== Ryr2 – Ryanodine receptor 2 in Rattus norvegicus ==

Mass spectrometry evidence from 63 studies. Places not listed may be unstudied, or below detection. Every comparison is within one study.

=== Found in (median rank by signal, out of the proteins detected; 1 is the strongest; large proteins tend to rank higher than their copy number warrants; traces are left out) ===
- right atrium: no. 56 of 5700 (1 study)
- left atrium: no. 56 of 5600 (1 study)
- left ventricle: no. 74 of 5400 (1 study)
- right ventricle: no. 120 of 3200 (2 studies, 83 to 150)
- cardiomyocyte-neuron co-culture: no. 110 of 2500 (1 study)
- heart ventricle: no. 110 of 2100 (1 study)
- lateral septum: no. 150 of 3800 (1 study)
- skeletal muscle: no. 110 of 1700 (1 study)
- heart: no. 160 of 2100 (13 studies, middle half 140 to 400)
- cardiomyocytes: no. 360 of 3500 (4 studies, 80 to 1700)
- medial prefrontal cortex: no. 470 of 4500 (1 study)
- heart left ventricle: no. 450 of 3300 (4 studies, 9 to 730)
- primitive heart tube: no. 710 of 7100 (1 study)
- frontal cortex: no. 670 of 5800 (2 studies, 110 to 1200)
- neocortex: no. 570 of 3300 (1 study)
- hippocampus: no. 860 of 4200 (10 studies, middle half 660 to 1100)
- medial amygdala: no. 940 of 4500 (1 study)
- atrial cardiomyocytes: no. 1000 of 4400 (1 study)
- nucleus accumbens: no. 1300 of 5900 (2 studies, 1000 to 1600)
- cerebral cortex: no. 1400 of 3900 (1 study)
- cerebellum molecular layer: no. 1600 of 5100 (1 study)
- spinal cord: no. 1800 of 6200 (3 studies, 660 to 2000)
- brain: no. 1400 of 3300 (7 studies, 750 to 1500)
- lung: no. 2400 of 6400 (2 studies, 1100 to 3700)
- kidney: no. 1600 of 2900 (1 study)
- cerebellar white matter: no. 2300 of 4900 (1 study)
- testis: no. 1900 of 2900 (1 study)
- INS-1E cells: no. 3900 of 10000 (1 study)

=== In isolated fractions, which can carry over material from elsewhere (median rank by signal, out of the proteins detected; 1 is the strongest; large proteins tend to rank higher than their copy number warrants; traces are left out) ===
- right ventricle, mitochondria: no. 30 of 2500 (1 study)
- heart, mitochondria: no. 31 of 790 (1 study)
- frontal cortex, synaptosomes: no. 110 of 6700 (1 study)
- prefrontal cortex, synaptosomes: no. 280 of 1800 (1 study)
- brain, synaptic vesicles: no. 520 of 3200 (1 study)
- hippocampus, synaptoneurosomes: no. 660 of 3800 (1 study)
- INS-1E cells, membranes: no. 2000 of 9300 (1 study)

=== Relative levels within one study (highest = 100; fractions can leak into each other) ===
- skeletal muscle 100, heart 28, brain 5, lung 4, down to liver 1
- fractions of INS-1E cells: membranes 100, whole 40, cytoplasm 39, nucleus 35

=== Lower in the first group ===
- Tbx18 transduction vs GFP transduction — neonatal rat ventricular myocytes in culture — 1.8-fold (n=5)

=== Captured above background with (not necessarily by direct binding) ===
- biotinylated (+H2O2) vs non-activated (-H2O2) Cavβ2b-APEX2 pull-down — streptavidin pull-downs from adult rat cardiomyocytes expressing Cavβ2b-V5-APEX2, treated with biotin-phenol — 13-fold (n=3)

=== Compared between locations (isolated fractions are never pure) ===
- synaptic vesicle fraction vs synaptosome fraction — Rattus norvegicus brain — 2.6-fold higher (n=3)
- cardiac fibroblasts vs cardiomyocytes — Rattus norvegicus — 100-fold lower (n=3)
- membrane fraction vs total lysate — Rattus norvegicus INS-1E cells — 2.1-fold higher (n=3)
- liver vs brain — Rattus norvegicus — 6.1-fold lower (n=8, technical repeats)
- skeletal muscle vs heart — Rattus norvegicus — 4-fold higher (n=8, technical repeats)